**HSPRO2, Nematode resistance protein-like HSPRO2 in Arabidopsis thaliana**

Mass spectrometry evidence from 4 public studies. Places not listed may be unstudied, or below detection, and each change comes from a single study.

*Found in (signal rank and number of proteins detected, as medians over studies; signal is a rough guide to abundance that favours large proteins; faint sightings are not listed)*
* whole plant  rank 5600 of 10000 (1 study)

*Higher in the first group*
* 300 mM mannitol vs control, 3 h [roots of Arabidopsis thaliana Col-0 seedlings]: 2.5-fold (n=4)
* carbon starvation vs control with carbon, in atg5 knockout [Arabidopsis thaliana plants]: 15-fold (n=4)
* carbon starvation vs control with carbon, in atg8 nine-gene mutant [Arabidopsis thaliana plants]: 4-fold (n=4)

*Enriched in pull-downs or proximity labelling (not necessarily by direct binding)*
* AHA-labelled click enrichment vs no-AHA control [click-enriched newly synthesized proteins from Arabidopsis thaliana seedlings]: quantified only in AHA unstressed (n=4)